## psma2 Proteasome subunit alpha type, Danio rerio

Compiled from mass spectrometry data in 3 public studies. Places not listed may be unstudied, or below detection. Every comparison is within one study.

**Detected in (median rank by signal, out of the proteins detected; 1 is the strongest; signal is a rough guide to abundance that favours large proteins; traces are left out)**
embryo | #620 of 7700 (1 study)
atrium | #550 of 5300 (1 study)
ventricle | #560 of 5000 (1 study)
larval trunk | #3600 of 5700 (1 study)